Slc38a10 – Solute carrier family 38 member 10 in Mus musculus [Q5I012]

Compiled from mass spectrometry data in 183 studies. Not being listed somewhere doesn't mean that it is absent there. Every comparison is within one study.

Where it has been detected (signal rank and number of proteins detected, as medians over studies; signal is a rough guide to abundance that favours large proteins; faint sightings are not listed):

  Paneth cells (Mus musculus with Salmonella enterica) [#670 of 4600 (1 study)]
  Paneth cells [#740 of 4600 (1 study)]
  pancreatic islets [#850 of 5500 (7 studies, 300 to 1200)]
  amniotic fluid [#310 of 530 (1 study)]
  fibroblasts [#1200 of 7900 (1 study)]
  Th17 cells [#1200 of 6000 (1 study)]
  KP-1 cells [#1000 of 3600 (1 study)]
  tear fluid [#660 of 1300 (2 studies, 650 to 660)]
  cerebrospinal fluid [#820 of 1900 (3 studies, 640 to 1200)]
  colon epithelial cells [#1600 of 6800 (3 studies, 1500 to 1800)]
  colon epithelium (Mus musculus with Citrobacter rodentium) [#1600 of 6300 (1 study)]
  MIN6 cells [#1700 of 5600 (2 studies, 720 to 2700)]
  KPK cells [#1500 of 3700 (1 study)]
  blood plasma [#1200 of 2400 (1 study)]
  cortical GFP-negative cells [#1700 of 4700 (1 study)]
  B16-F10 cells [#2200 of 7400 (1 study)]
  lung fibroblasts [#2100 of 7100 (1 study)]
  pancreas [#2200 of 7000 (3 studies, 1100 to 4200)]
  skin fibroblasts [#2000 of 5400 (1 study)]
  gonadal white adipocytes [#2400 of 7600 (1 study)]
  podocytes [#2200 of 5500 (2 studies, 1800 to 2700)]
  intestinal epithelial cells [#2600 of 7300 (1 study)]
  embryo head [#2600 of 7400 (1 study)]
  calvarial osteoblasts [#2200 of 4800 (1 study)]
  tenocytes [#2500 of 6200 (1 study)]
  liver sinusoidal endothelial cells [#2600 of 6500 (1 study)]
  glomerular endothelial cells [#2100 of 4000 (1 study)]
  small intestine [#2400 of 5200 (1 study)]
  glomeruli [#3300 of 9700 (1 study)]
  forebrain [#2900 of 7600 (1 study)]
  preosteoclasts [#2500 of 5600 (1 study)]
  pericytes [#2400 of 5000 (1 study)]
  bone marrow-derived macrophages [#2700 of 6300 (5 studies, 2000 to 3400)]
  hepatocytes [#2900 of 7100 (2 studies, 2500 to 3300)]
  embryonic fibroblasts [#2900 of 6700 (13 studies, middle half 2500 to 3200)]
  large intestine [#3000 of 7300 (1 study)]
  mast cells [#2900 of 6600 (1 study)]
  epididymal white adipose tissue [#3000 of 6700 (2 studies, 3000 to 3100)]
  round spermatids [#3000 of 6100 (2 studies, 2600 to 3300)]
  gastric epithelial cells [#2600 of 4400 (1 study)]
  Th2 cells [#3300 of 7200 (2 studies, 2200 to 4400)]
  MH22a cells [#3100 of 6300 (1 study)]
  NIH-3T3 cells [#3000 of 5700 (5 studies, 2300 to 3300)]
  microglia [#3300 of 7000 (5 studies, 3300 to 4100)]
  RAW264.7 cells [#2700 of 4500 (2 studies, 1600 to 3700)]
  testis [#3100 of 5900 (5 studies, 1200 to 5300)]
  submandibular gland [#2500 of 3900 (1 study)]
  subcutaneous white adipose tissue [#3400 of 7100 (2 studies, 3200 to 3500)]
  liver [#3400 of 7000 (12 studies, middle half 3200 to 3700)]
  J774A.1 cells [#3100 of 5900 (1 study)]
  sperm [#2600 of 4200 (1 study)]
  diaphragm [#3200 of 6100 (1 study)]
  kidney tubules [#3300 of 6100 (2 studies, 2400 to 4200)]
  sublingual gland [#2700 of 3900 (1 study)]
  ML-1 cells [#3600 of 7000 (1 study)]
  liver endothelial cells [#2800 of 4100 (1 study)]
  Neuro-2a cells [#3600 of 6900 (3 studies, 1500 to 4800)]
  spermatogonia [#3700 of 7300 (1 study)]
  spinal cord macrophages [#4000 of 8400 (1 study)]
  bone marrow inflammatory monocytes [#3600 of 6700 (1 study)]
  brain endothelial cells [#2900 of 4300 (3 studies, 1700 to 4200)]
  hematopoietic progenitor cells [#3600 of 6600 (1 study)]
  MII oocytes [#3200 of 5200 (2 studies)]
  gonadal adipose tissue [#3600 of 6400 (1 study)]
  late 2-cell embryo [#3200 of 5200 (2 studies, 3200 to 3300)]
  cytotoxic T cells [#3600 of 6300 (2 studies, 3300 to 3800)]
  spleen [#3600 of 6300 (2 studies, 3100 to 4100)]
  bEnd.3 cells [#3400 of 5600 (1 study)]
  liver-recruited macrophages [#3100 of 4600 (1 study)]
  astrocytes [#3700 of 6200 (1 study)]
  glomerulus [#3600 of 6100 (3 studies, 2600 to 5400)]
  late 1-cell embryo [#3400 of 5200 (2 studies, 3200 to 3500)]
  CD8+ T cells [#3900 of 6700 (3 studies, 1600 to 4200)]
  lung [#3900 of 7000 (7 studies, 2100 to 5600)]
  γδT17 cells [#3700 of 6100 (1 study)]
  spermatocytes [#4000 of 7000 (1 study)]
  B cells [#4100 of 7500 (1 study)]
  kidney [#4100 of 7400 (7 studies, 2800 to 5700)]
  mini-oocytes [#3700 of 6000 (1 study)]
  cultured microglia [#4000 of 7000 (1 study)]
  pancreatic epithelial cells [#3500 of 5400 (1 study)]
  stomach [#4200 of 7700 (2 studies, 2600 to 5800)]
  kidney glomerulus [#4500 of 8800 (1 study)]
  E0771 cells [#3800 of 6000 (1 study)]
  heart left ventricle [#3500 of 5000 (1 study)]
  bone marrow [#3900 of 6200 (1 study)]
  IMG microglial cells [#4400 of 7700 (2 studies, 3400 to 5400)]
  blood progenitor cells [#4500 of 8300 (1 study)]
  ovary [#4500 of 7900 (1 study)]
  C2C12 cells [#4300 of 7200 (1 study)]
  dorsal root ganglion [#4400 of 7600 (2 studies, 2300 to 6600)]
  MutuDC cells [#4200 of 6400 (1 study)]
  brain [#5400 of 11000 (1 study)]
  thoracic aorta [#4700 of 7900 (1 study)]
  intestine [#4600 of 7600 (3 studies, 3000 to 5300)]
  retina [#4600 of 7500 (2 studies, 4400 to 4800)]
  colon [#5000 of 8800 (3 studies, 4700 to 6600)]
  cortical astrocytes [#4400 of 6500 (1 study)]
  embryonic stem cells [#4300 of 6300 (4 studies, 2400 to 5200)]
  primary neurons [#5300 of 9200 (1 study)]
  lymph node T cells [#4900 of 7000 (1 study)]
  visceral adipose tissue [#5700 of 8700 (1 study)]
  hepatoma cells [#5800 of 8600 (1 study)]

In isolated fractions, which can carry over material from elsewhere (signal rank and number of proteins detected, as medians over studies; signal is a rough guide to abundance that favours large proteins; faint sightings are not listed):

  embryonic stem cells, cell surface [#260 of 1000 (1 study)]
  striatum, synaptosomes [#1300 of 7800 (1 study)]
  bone marrow, membranes [#1800 of 8900 (1 study)]

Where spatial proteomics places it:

  endoplasmic reticulum and golgi apparatus [E14TG2a cells]

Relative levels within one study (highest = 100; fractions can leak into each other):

  podocytes 100, glomerular endothelial cells 81, mesangial cells 33
  microglia 100, cultured microglia 82, BV-2 cells 25
  liver 100, kidney 95, brain 47
  stomach 100, small intestine 91, large intestine 71, spleen 70, down to brain 28
  fractions of 4T1 cells: 2800 g pellet 100, motile vesicles 99, blebbisomes 20, large extracellular vesicles 17, down to small extracellular vesicles 10

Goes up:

  obese vs lean mice, ultracentrifugation-isolated AdEVs [adipocyte-derived extracellular vesicles from epididymal white adipose tissue of male C57BL/6J mice, isolated by ultracentrifugation]: 1.9× (n=4)
  obese vs lean mice, SEC-isolated AdEVs [adipocyte-derived extracellular vesicles from epididymal white adipose tissue of male C57BL/6J mice, isolated by size-exclusion chromatography]: 1.9× (n=4)
  day 15 vs day 13 [amniotic fluid of mouse fetuses]: 1.9× (n=3)
  day 17 vs day 11 [amniotic fluid of mouse fetuses]: 6.4× (n=3)
  LPS + IL-4 stimulation vs naive [primary B cells from mouse lymph nodes, activated in culture]: 2.7× (n=3)
  LPS and IL-4 (24 h) vs naive [CD19+ B cells sorted from lymph nodes of adult C57BL/6 mice]: 3.7× (n=3)
  Compound 27 Elovl1 inhibitor (7 days) vs vehicle [membrane fraction of bone marrow cells from INR leukemic mice co-cultured with bone marrow endothelial cells]: 1.5× (n=3)
  CD3/CD28 activation for 24 h vs non-stimulated, empty vector [primary CD4+ T cells from mice transduced with an empty vector]: 1.7× (n=4)
  CD3/CD28 activation for 48 h vs non-stimulated, empty vector [primary CD4+ T cells from mice transduced with an empty vector]: 2.4× (n=4)
  CRM12 C. rodentium-attached cells (6 dpi) vs uninfected [EpCAM+ colonic epithelial cells sorted from distal colon of C57BL/6 mice]: 1.4× (n=3)
  CYLD-deficient vs wild-type, day 3 of reprogramming [mouse embryonic fibroblasts and early iPSC colonies during reprogramming with Yamanaka factors]: 1.7× (n=3)
  DEN-induced tumor vs saline-treated liver [mitochondria isolated from liver of adult C3H/HeJ mice]: 3.1× (n=8)
  DEN-induced tumor vs nontumor tissue of DEN-treated mice [mitochondria isolated from liver of adult C3H/HeJ mice]: 2.4× (n=9)
  hepatocyte Tsc1 knockout with RagA GTP vs wild type [livers of adult female mice after 24 h fasting]: 1.6× (n=4)
  hepatocyte-specific Atg7 knockout vs control [cytoplasmic fraction of livers from 3-month-old C57BL/6 mice]: 3.1×
  APP NL-G-F knock-in vs wild type, 12 months old [CD11b-positive microglia isolated from cerebrum of mice]: 2.8× (n=3)
  beta-cell Atg7 knockout vs littermate control [islets of Langerhans from young adult mice]: 1.8× (n=3)
  24 h 2D culture of primary hepatocytes vs whole liver [primary hepatocytes isolated from liver of adult male C57BL/6NTac mice and 2D-cultured vs liver of adult male C57BL/6NTac mice]: quantified only in Cultured 24 h (n=8)
  zygotene vs leptotene spermatocytes [sorted male germ cells from mouse testis]: 1.5× (n=3)
  hypoxia vs normoxia, wild type [murine T cells]: 1.6× (n=4)

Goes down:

  MYCi361 vs untreated, both activated [primary B cells from mouse lymph nodes]: 9.8× (n=3)
  TLR9 ligand added vs none, in wild-type B cells stimulated with anti-IgM and anti-CD40 [splenic CD23+ B cells from mice, purified and stimulated in vitro]: 1.4× (n=4)
  TLR9 ligand added vs none, in Rock1 knockout B cells stimulated with anti-IgM and anti-CD40 [splenic CD23+ B cells from mice, purified and stimulated in vitro]: 1.4× (n=4)
  day 3 vs day 0 of reprogramming, wild-type [mouse embryonic fibroblasts and early iPSC colonies during reprogramming with Yamanaka factors]: 2.7× (n=3)
  day 3 vs day 0 of reprogramming, CYLD-deficient [mouse embryonic fibroblasts and early iPSC colonies during reprogramming with Yamanaka factors]: 2.1× (n=3)
  450 mOsm/l medium vs 350 mOsm/l control, both at 37 °C [quiescent primary lung fibroblasts from mice, grown to confluence in culture]: 1.4× (n=2)
  IL-4 and IL-33 vs untreated [cultured primary mouse mast cells]: 1.5× (n=4)
  IgE, IL-4 and IL-33 vs untreated [cultured primary mouse mast cells]: 1.5× (n=4)
  low arginine vs normal arginine medium, both with GCN2iB [mouse MBEC4 brain microvascular endothelial cells]: 1.6× (n=3)
  Ndufs4 knockout vs non-targeting control [allograft tumors of mouse melanoma cells grown in C57BL/6 mice]: 1.5× (n=4)
  lean-mouse adipocyte EVs (ultracentrifugation) vs vehicle [SILAC heavy-labelled mouse MIN6 insulinoma cells]: 1.6× (n=4)
  Erk1 R84H vs wild-type Erk1, day 3 [NIH3T3 mouse fibroblast stable clones expressing human Erk1]: 1.6× (n=3)
  postnatal day 21 vs day 15 [oocytes isolated from mouse ovaries]: 95× (n=6)
  BB94 vs DMSO [conditioned medium of cultured pancreatic cancer cells derived from KPCP mouse tumors]: 1.7× (n=3)
  14-week-old vs 4-week-old females [sciatic nerve of C57BL/6J mice]: 1.7× (n=3)
  NHWD870 (4 mg/kg, 3 weeks) vs untreated [testis of six-week-old male C57 mice]: 1.4× (n=3)

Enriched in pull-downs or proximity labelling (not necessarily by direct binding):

  PSD95 intrabody-TurboID vs control TurboID, wild-type mice, 1 month [biotinylated proteins captured from hippocampal CA1 pyramidal neurons of mice]: 2.8× (n=4)
  PSD95 intrabody-TurboID vs control TurboID, wild-type mice, 6 months [biotinylated proteins captured from hippocampal CA1 pyramidal neurons of mice]: quantified only in WT 6m PSD95 (n=4)
  PSD95 intrabody-TurboID vs control TurboID, AppNL-G-F mice, 6 months [biotinylated proteins captured from hippocampal CA1 pyramidal neurons of mice]: quantified only in APP 6m PSD95 (n=4)

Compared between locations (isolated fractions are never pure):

  MoVes vs small EVs [extracellular vesicles from mouse 4T1 breast cancer cells]: 11× higher (n=3)
  MoVes vs large EVs [extracellular vesicles from mouse 4T1 breast cancer cells]: 5× higher (n=3)
  GFP-positive interneurons vs GFP-negative cells, both sham [Mus musculus]: 8.3× lower (n=6)
  kidney vs brain [Mus musculus]: 2× higher (n=2)
  liver vs brain [Mus musculus]: 2.1× higher (n=2)
  mesangial cells vs endothelial cells [Mus musculus]: 2.3× lower (n=5)

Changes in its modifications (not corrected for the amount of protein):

  S1047 O-GalNAc glycosylation (Q5I012): Galnt3 knockout vs wild type [submandibular gland of six-month-old male mice]: 1.5× lower (n=2)
  S429 O-GalNAc glycosylation (Q5I012): Galnt3 knockout vs wild type [submandibular gland of six-month-old female mice]: 2.3× lower (n=2)
  S429 O-GalNAc glycosylation (Q5I012): Galnt3 knockout vs wild type [submandibular gland of six-month-old male mice]: 1.6× lower (n=2)
  S441 phosphorylation (Q5I012): dexamethasone vs untreated, both insulin-stimulated [mouse 3T3-L1 adipocytes differentiated in culture]: 3.2× lower (n=4)
  S441 phosphorylation (Q5I012): dexamethasone vs untreated, both unstimulated [mouse 3T3-L1 adipocytes differentiated in culture]: 3.7× lower (n=4)
  S441 phosphorylation (Q5I012): 450 mOsm/l medium vs 350 mOsm/l control, both at 37 °C [quiescent primary lung fibroblasts from mice, grown to confluence in culture]: 2.3× lower (n=2)
  S608 phosphorylation (Q5I012): 450 mOsm/l medium vs 350 mOsm/l control, both at 37 °C [quiescent primary lung fibroblasts from mice, grown to confluence in culture]: 2.3× lower (n=2)
  S608 phosphorylation (Q5I012): 32 °C vs 37 °C, both in 350 mOsm/l medium [quiescent primary lung fibroblasts from mice, grown to confluence in culture]: 1.6× higher (n=2)
  S636 O-GalNAc glycosylation (Q5I012): Galnt3 knockout vs wild type [submandibular gland of six-month-old female mice]: 1.6× lower (n=2)
  S636 O-GalNAc glycosylation (Q5I012): Galnt3 knockout vs wild type [submandibular gland of six-month-old male mice]: 1.8× lower (n=2)
  S819 O-GalNAc glycosylation (Q5I012): Galnt3 knockout vs wild type [submandibular gland of six-month-old female mice]: 1.6× lower (n=2)
  S819 O-GalNAc glycosylation (Q5I012): Galnt3 knockout vs wild type [submandibular gland of six-month-old male mice]: 1.3× lower (n=2)
  S866 phosphorylation (Q5I012): human ULK1 re-expression vs vector control, both starved in HBSS [ULK1/ULK2 double knockout mouse embryonic fibroblasts]: 2× lower (n=5)
  S887 phosphorylation (Q5I012): dexamethasone vs untreated, both insulin-stimulated [mouse 3T3-L1 adipocytes differentiated in culture]: 1.8× lower (n=4)
  S887 phosphorylation (Q5I012): dexamethasone vs untreated, both unstimulated [mouse 3T3-L1 adipocytes differentiated in culture]: 1.6× lower (n=4)
  S887 phosphorylation (Q5I012): 450 mOsm/l medium vs 350 mOsm/l control, both at 37 °C [quiescent primary lung fibroblasts from mice, grown to confluence in culture]: 1.8× lower (n=2)
  S887 phosphorylation (Q5I012): Fgfr2 lacking exon 18 overexpression vs GFP [mouse NMuMG mammary epithelial cells stably expressing the indicated construct]: 1.6× lower (n=4)
  S887 phosphorylation (Q5I012): Fgfr2 lacking exon 18 vs full-length Fgfr2 [mouse NMuMG mammary epithelial cells stably expressing the indicated construct]: 1.8× lower (n=4)
  T769 O-GalNAc glycosylation (Q5I012): Galnt3 knockout vs wild type [submandibular gland of six-month-old female mice]: 1.3× lower (n=2)
  T769 O-GalNAc glycosylation (Q5I012): Galnt3 knockout vs wild type [submandibular gland of six-month-old male mice]: 1.3× lower (n=2)
  T821 O-GalNAc glycosylation (Q5I012): Galnt3 knockout vs wild type [submandibular gland of six-month-old female mice]: 1.7× lower (n=2)
  T821 O-GalNAc glycosylation (Q5I012): Galnt3 knockout vs wild type [submandibular gland of six-month-old male mice]: 2× lower (n=2)